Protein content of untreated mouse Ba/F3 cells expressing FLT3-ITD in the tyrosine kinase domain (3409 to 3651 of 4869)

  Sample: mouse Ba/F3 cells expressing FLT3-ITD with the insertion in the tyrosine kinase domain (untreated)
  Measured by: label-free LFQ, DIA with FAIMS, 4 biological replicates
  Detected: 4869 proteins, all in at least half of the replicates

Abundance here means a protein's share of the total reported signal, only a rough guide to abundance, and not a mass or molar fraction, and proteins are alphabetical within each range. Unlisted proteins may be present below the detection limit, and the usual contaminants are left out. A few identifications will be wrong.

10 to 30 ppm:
Aak1 (AP2-associated protein kinase 1) [Q3UHJ0]; Abcb10 (ATP-binding cassette sub-family B member 10, mitochondrial) [Q9JI39]; Abhd14b (Putative protein-lysine deacylase ABHD14B) [Q8VCR7]; Abhd4 ((Lyso)-N-acylphosphatidylethanolamine lipase) [Q8VD66]; Acad10 (Acyl-CoA dehydrogenase family member 10) [Q8K370]; Acsf3 (Malonate--CoA ligase ACSF3, mitochondrial) [Q3URE1]; Adap1 (ArfGAP with dual PH domains 1) [E9PY16]; Akap1 (A-kinase anchor protein 1, mitochondrial) [O08715]; Alg9 (Alpha-1,2-mannosyltransferase ALG9) [Q8VDI9]; Anapc10 (Anaphase-promoting complex subunit 10) [Q8K2H6]; Ankle2 (Ankyrin repeat and LEM domain-containing protein 2) [Q6P1H6]; Ap1s1 (AP-1 complex subunit sigma-1A) [P61967]; Arhgap5 (Rho GTPase-activating protein 5) [P97393]; Armc1 (Armadillo repeat-containing protein 1) [Q9D7A8]; Asap1 (Arf-GAP with SH3 domain, ANK repeat and PH domain-containing protein 1) [Q9QWY8]; Ate1 (Arginyl-tRNA--protein transferase 1) [Q9Z2A5]; Atm (Serine-protein kinase ATM) [Q62388]; Atp11c (Phospholipid-transporting ATPase 11C) [Q9QZW0]; Atp13a3 (Polyamine-transporting ATPase 13A3) [Q5XF89]; Auh (Methylglutaconyl-CoA hydratase, mitochondrial) [Q9JLZ3].
Bnip1 (Vesicle transport protein SEC20) [Q6QD59]; Bod1l (Biorientation of chromosomes in cell division protein 1-like 1) [E9Q6J5]; Bptf (Bromodomain PHD finger transcription factor) [A2A654]; Bub1 (Mitotic checkpoint serine/threonine-protein kinase BUB1) [O08901]; Casp9 (Caspase-9) [Q8C3Q9]; Ccdc127 (Coiled-coil domain-containing protein 127) [Q3TC33]; Ccdc86 (Coiled-coil domain-containing protein 86) [Q9JJ89]; Cdc27 (Cell division cycle protein 27 homolog) [A2A6Q5]; Cdk5rap3 (CDK5 regulatory subunit-associated protein 3) [Q99LM2]; Cemip2 (Cell surface hyaluronidase) [Q5FWI3]; Cenpc (Centromere protein C) [P49452]; Cenpe (Centromere-associated protein E) [Q6RT24]; Cenpf (Centromere protein F) [E9Q3P4]; Cep85 (Centrosomal protein of 85 kDa) [Q8BMK0]; Chmp7 (Charged multivesicular body protein 7) [Q8R1T1]; Coa7 (Cytochrome c oxidase assembly factor 7) [Q921H9]; Cpsf4 (Cleavage and polyadenylation specificity factor subunit 4) [Q8BQZ5]; Cryzl1 (Quinone oxidoreductase-like protein 1) [Q921W4]; Csf2rb (Cytokine receptor common subunit beta) [P26955]; Ctc1 (CST complex subunit CTC1) [Q5SUQ9].
Cuedc2 (CUE domain-containing protein 2) [Q9CXX9]; Cwf19l2 (CWF19-like protein 2) [Q8BG79]; Ddx50 (ATP-dependent RNA helicase DDX50) [Q99MJ9]; Dennd4b (DENN domain-containing protein 4B) [Q3U1Y4]; Dguok (Deoxyguanosine kinase, mitochondrial) [Q9QX60]; Dhrs7b (Dehydrogenase/reductase SDR family member 7B) [Q99J47]; Dhx34 (Probable ATP-dependent RNA helicase DHX34) [Q9DBV3]; Dipk2a (Divergent protein kinase domain 2A) [Q3USZ8]; Dnajb6 (DnaJ homolog subfamily B member 6) [O54946]; Dnajc15 (DnaJ homolog subfamily C member 15) [Q78YY6]; Dnajc24 (DnaJ homolog subfamily C member 24) [Q91ZF0]; Dnase2 (Deoxyribonuclease-2-alpha) [P56542]; Dok3 (Docking protein 3) [Q9QZK7]; Dsn1 (Kinetochore-associated protein DSN1 homolog) [Q9CYC5]; Dtd2 (D-aminoacyl-tRNA deacylase 2) [Q8BHA3]; Ect2 (Protein ECT2) [Q07139]; Ehbp1l1 (EH domain-binding protein 1-like protein 1) [Q99MS7]; Elp6 (Elongator complex protein 6) [Q8BK75]; Endod1 (Endonuclease domain-containing 1 protein) [Q8C522]; Ercc4 (DNA repair endonuclease XPF) [Q9QZD4].
Espl1 (Separin) [P60330]; Exosc1 (Exosome complex component CSL4) [Q9DAA6]; Faah (Fatty-acid amide hydrolase 1) [O08914]; Far2 (Fatty acyl-CoA reductase 2) [Q7TNT2]; Fbxo38 (F-box only protein 38) [Q8BMI0]; Fbxo6 (F-box only protein 6) [Q9QZN4]; Fhod1 (FH1/FH2 domain-containing protein 1) [Q6P9Q4]; Fn3krp (Ketosamine-3-kinase) [Q8K274]; FRRS1 (Ferric-chelate reductase 1) [Q8K385]; Fuca1 (Tissue alpha-L-fucosidase) [Q99LJ1]; Fundc2 (FUN14 domain-containing protein 2) [Q9D6K8]; Gale (UDP-glucose 4-epimerase) [Q8R059]; Gga3 (ADP-ribosylation factor-binding protein GGA3) [Q8BMI3]; Gpatch1 (G patch domain-containing protein 1) [Q9DBM1]; Gpn3 (GPN-loop GTPase 3) [Q9D3W4]; Grk6 (G protein-coupled receptor kinase 6) [O70293]; Gsta4 (Glutathione S-transferase A4) [P24472]; Gstz1 (Maleylacetoacetate isomerase) [Q9WVL0]; Gtf2h1 (General transcription factor IIH subunit 1) [Q9DBA9]; Gtf2h2 (General transcription factor IIH subunit 2) [Q9JIB4].
Hacl1 (2-hydroxyacyl-CoA lyase 1) [Q9QXE0]; Haus3 (HAUS augmin-like complex subunit 3) [Q8QZX2]; Hdac4 (Histone deacetylase 4) [Q6NZM9]; Hddc3 (Guanosine-3',5'-bis(diphosphate) 3'-pyrophosphohydrolase MESH1) [Q9D114]; Hectd4 (HECT domain E3 ubiquitin protein ligase 4) [E9Q2E4]; Helz (Probable helicase with zinc finger domain) [Q6DFV5]; Herc2 (E3 ubiquitin-protein ligase HERC2) [Q4U2R1]; Hira (Protein HIRA) [Q61666]; Hs2st1 (Heparan sulfate 2-O-sulfotransferase 1) [Q8R3H7]; Hscb (Iron-sulfur cluster co-chaperone protein HscB) [Q8K3A0]; Iah1 (Isoamyl acetate-hydrolyzing esterase 1 homolog) [Q9DB29]; Ibtk (Inhibitor of Bruton tyrosine kinase) [Q6ZPR6]; Ift22 (Intraflagellar transport protein 22 homolog) [Q9DAI2]; Inpp1 (Inositol polyphosphate 1-phosphatase) [P49442]; Iqgap3 (IQ motif containing GTPase activating protein 3) [F8VQ29]; Kdm4c (Lysine-specific demethylase 4C) [Q8VCD7]; Keap1 (Kelch-like ECH-associated protein 1) [Q9Z2X8]; Kidins220 (Kinase D-interacting substrate of 220 kDa) [E9Q9B7]; Kptn (KICSTOR complex protein kaptin) [Q8VCX6]; Kri1 (Protein KRI1 homolog) [Q8VDQ9].
Lancl2 (LanC-like protein 2) [Q9JJK2]; Lman2l (VIP36-like protein) [P59481]; Lmf2 (Lipase maturation factor 2) [Q8C3X8]; Lrrfip2 (Leucine-rich repeat flightless-interacting protein 2) [Q91WK0]; Map1a (Microtubule-associated protein 1A) [Q9QYR6]; Map3k20 (Mitogen-activated protein kinase kinase kinase 20) [Q9ESL4]; Mast3 (Microtubule-associated serine/threonine-protein kinase 3) [Q3U214]; Mbnl3 (Muscleblind-like protein 3) [Q8R003]; Mccc2 (Methylcrotonoyl-CoA carboxylase beta chain, mitochondrial) [Q3ULD5]; Mecom (Histone-lysine N-methyltransferase MECOM) [P14404]; Med8 (Mediator of RNA polymerase II transcription subunit 8) [Q9D7W5]; Mettl1 (tRNA (guanine-N(7)-)-methyltransferase) [Q9Z120]; Mfsd10 (Major facilitator superfamily domain-containing protein 10) [Q9D2V8]; Mipep (Mitochondrial intermediate peptidase) [A6H611]; Mitd1 (MIT domain-containing protein 1) [Q8VDV8]; Mkrn2 (E3 ubiquitin-protein ligase makorin-2) [Q9ERV1]; Mocs3 (Adenylyltransferase and sulfurtransferase MOCS3) [A2BDX3]; Mroh1 (Maestro heat-like repeat-containing protein family member 1) [E0CZ22]; Mrpl14 (Large ribosomal subunit protein uL14m) [Q9D1I6]; Mrpl16 (Large ribosomal subunit protein uL16m) [Q99N93].
Mrpl19 (Large ribosomal subunit protein bL19m) [Q9D338]; Mrpl22 (Large ribosomal subunit protein uL22m) [Q8BU88]; Mrpl55 (Large ribosomal subunit protein mL55) [Q9CZ83]; Mrps24 (Small ribosomal subunit protein uS3m) [Q9CQV5]; Mtnd4 (NADH-ubiquinone oxidoreductase chain 4) [P03911]; Mtr (Methionine synthase) [A6H5Y3]; Naaa (N-acylethanolamine-hydrolyzing acid amidase) [Q9D7V9]; Nagk (N-acetyl-D-glucosamine kinase) [Q9QZ08]; Nbas (Neuroblastoma amplified sequence) [E9Q411]; Ncaph2 (Condensin-2 complex subunit H2) [Q8BSP2]; Necap2 (Adaptin ear-binding coat-associated protein 2) [Q9D1J1]; Nedd8 (Ubiquitin-like protein NEDD8) [P29595]; Nelfa (Negative elongation factor A) [Q8BG30]; Nfil3 (Nuclear factor interleukin-3-regulated protein) [O08750]; Nfkbib (NF-kappa-B inhibitor beta) [Q60778]; Nfyc (Nuclear transcription factor Y subunit gamma) [P70353]; Niban1 (Protein Niban 1) [Q3UW53]; Nosip (Nitric oxide synthase-interacting protein) [Q9D6T0]; Notch2 (Neurogenic locus notch homolog protein 2) [O35516]; Nr3c1 (Glucocorticoid receptor) [P06537].
Nsmce1 (Non-structural maintenance of chromosomes element 1 homolog) [Q9D720]; Nsrp1 (Nuclear speckle splicing regulatory protein 1) [Q5NCR9]; Ntpcr (Cancer-related nucleoside-triphosphatase homolog) [Q9CQA9]; Nubp1 (Cytosolic Fe-S cluster assembly factor NUBP1) [Q9R060]; Oard1 (ADP-ribose glycohydrolase OARD1) [Q8R5F3]; Osbpl2 (Oxysterol-binding protein-related protein 2) [Q8BX94]; Osbpl9 (Oxysterol-binding protein-related protein 9) [A2A8Z1]; Pask (PAS domain-containing serine/threonine-protein kinase) [Q8CEE6]; Pcyt2 (Ethanolamine-phosphate cytidylyltransferase) [Q922E4]; Pdcl3 (Phosducin-like protein 3) [Q8BVF2]; Pdp1 ([Pyruvate dehydrogenase [acetyl-transferring]]-phosphatase 1, mitochondrial) [Q3UV70]; Peak1 (Inactive tyrosine-protein kinase PEAK1) [Q69Z38]; Pex16 (Peroxisomal membrane protein PEX16) [Q91XC9]; Pex6 (Peroxisomal ATPase PEX6) [Q99LC9]; Phf10 (PHD finger protein 10) [Q9D8M7]; Pi4kb (Phosphatidylinositol 4-kinase beta) [Q8BKC8]; Plaat3 (Phospholipase A and acyltransferase 3) [Q8R3U1]; Plcg1 (1-phosphatidylinositol 4,5-bisphosphate phosphodiesterase gamma-1) [Q62077]; Pld3 (5'-3' exonuclease PLD3) [O35405]; Pofut2 (GDP-fucose protein O-fucosyltransferase 2) [Q8VHI3].
Pole2 (DNA polymerase epsilon subunit 2) [O54956]; Ppp1r13l (RelA-associated inhibitor) [Q5I1X5]; Ppp1r18 (Phostensin) [Q8BQ30]; Ppp3cb (Serine/threonine-protein phosphatase 2B catalytic subunit beta isoform) [P48453]; Prkrip1 (PRKR-interacting protein 1) [Q9CWV6]; Psmb10 (Proteasome subunit beta type-10) [O35955]; Psme3ip1 (PSME3-interacting protein) [Q91WE2]; Pten (Phosphatidylinositol 3,4,5-trisphosphate 3-phosphatase and dual-specificity protein phosphatase PTEN) [O08586]; Ptprj (Receptor-type tyrosine-protein phosphatase eta) [Q64455]; Q5EBG8 (Uncharacterized protein C1orf50 homolog); R3hcc1l (Coiled-coil domain-containing protein R3HCC1L) [Q8BJM3]; Rab31 (Ras-related protein Rab-31) [Q921E2]; Rad23a (UV excision repair protein RAD23) [Q8CAP3]; Rars2 (Probable arginine--tRNA ligase, mitochondrial) [Q3U186]; Rbm22 (Pre-mRNA-splicing factor RBM22) [Q8BHS3]; Relch (RAB11-binding protein RELCH) [Q148V7]; Rictor (Rapamycin-insensitive companion of mTOR) [Q6QI06]; Rnf10 (E3 ubiquitin-protein ligase RNF10) [Q3UIW5]; Rrp8 (Ribosomal RNA-processing protein 8) [Q9DB85]; Sap30bp (SAP30-binding protein) [Q02614].
Sec62 (Translocation protein SEC62) [Q8BU14]; Sema4b (Semaphorin-4B) [Q62179]; Senp1 (Sentrin-specific protease 1) [P59110]; Sirt2 (NAD-dependent protein deacetylase sirtuin-2) [Q8VDQ8]; Skap2 (Src kinase-associated phosphoprotein 2) [Q3UND0]; Slbp (Histone RNA hairpin-binding protein) [P97440]; Slfn9 (Schlafen family member 9) [B1ARD6]; Smg8 (Nonsense-mediated mRNA decay factor SMG8) [Q8VE18]; Smim12 (Small integral membrane protein 12) [Q78RX3]; Smyd2 (N-lysine methyltransferase SMYD2) [Q8R5A0]; Spast (Spastin) [Q9QYY8]; Spen (Msx2-interacting protein) [Q62504]; Sqle (Squalene monooxygenase) [P52019]; Sqstm1 (Sequestosome-1) [Q64337]; St3gal2 (CMP-N-acetylneuraminate-beta-galactosamide-alpha-2,3-sialyltransferase 2) [Q11204]; Stat2 (Signal transducer and activator of transcription 2) [Q9WVL2]; Sting1 (Stimulator of interferon genes protein) [Q3TBT3]; Stn1 (CST complex subunit STN1) [Q8K2X3]; Sugp1 (SURP and G-patch domain-containing protein 1) [Q8CH02]; Supv3l1 (ATP-dependent RNA helicase SUPV3L1, mitochondrial) [Q80YD1].
Tab2 (TGF-beta-activated kinase 1 and MAP3K7-binding protein 2) [Q99K90]; Taco1 (Translational activator of cytochrome c oxidase 1) [Q8K0Z7]; Taf2 (Transcription initiation factor TFIID subunit 2) [Q8C176]; Taok1 (Serine/threonine-protein kinase TAO1) [Q5F2E8]; Tap1 (Antigen peptide transporter 1) [P21958]; Tbc1d22b (TBC1 domain family, member 22B) [Q80VE5]; Tbc1d2b (TBC1 domain family member 2B) [Q3U0J8]; Tbxas1 (Thromboxane-A synthase) [P36423]; Tcirg1 (V-type proton ATPase subunit a) [Q9JHF5]; Tec (Tyrosine-protein kinase Tec) [P24604]; Terf2 (Telomeric repeat-binding factor 2) [O35144]; Tfb1m (Dimethyladenosine transferase 1, mitochondrial) [Q8JZM0]; Tk1 (Thymidine kinase, cytosolic) [P04184]; Tlk2 (Serine/threonine-protein kinase tousled-like 2) [O55047]; Tmbim6 (Bax inhibitor 1) [Q9D2C7]; Tmem11 (Transmembrane protein 11, mitochondrial) [Q8BK08]; Tmt1a (Methyltransferase like 7A1) [Q8C6B0]; Tom1l1 (TOM1-like protein 1) [Q923U0]; Ttpal (Alpha-tocopherol transfer protein-like) [Q9D3D0]; Tut4 (Terminal uridylyltransferase 4) [B2RX14].
Uba7 (Ubiquitin-like modifier-activating enzyme 7) [Q9DBK7]; Ube2g1 (Ubiquitin-conjugating enzyme E2 G1) [P62254]; Ubl7 (Ubiquitin-like protein 7) [Q91W67]; Ubxn4 (UBX domain-containing protein 4) [Q8VCH8]; Ubxn6 (UBX domain-containing protein 6) [Q99PL6]; Uri1 (Unconventional prefoldin RPB5 interactor) [Q3TLD5]; Vcpkmt (Protein N-lysine methyltransferase METTL21D) [Q8C436]; Vipas39 (Spermatogenesis-defective protein 39 homolog) [Q8BGQ1]; Vps4a (Vacuolar protein sorting-associated protein 4A) [Q8VEJ9]; Wdr7 (WD repeat-containing protein 7) [Q920I9]; Wdr70 (WD repeat-containing protein 70) [Q3TWF6]; Wdr76 (WD repeat-containing protein 76) [A6PWY4]; Wdr89 (WD repeat-containing protein 89) [Q9D0R9]; Xylb (Xylulose kinase) [Q3TNA1]; Zbtb16 (Zinc finger and BTB domain containing 16) [Q3UQ17]; Zdhhc13 (Palmitoyltransferase ZDHHC13) [Q9CWU2]; Zfand1 (AN1-type zinc finger protein 1) [Q8BFR6]; Zmym2 (Zinc finger MYM-type protein 2) [Q9CU65]; Znf148 (Zinc finger protein 148) [Q61624]; Znf330 (Zinc finger protein 330) [Q922H9].
Znf598 (E3 ubiquitin-protein ligase ZNF598) [Q80YR4]; Znf800 (Zinc finger protein 800) [Q0VEE6]; Zyg11b (Protein zyg-11 homolog B) [Q3UFS0].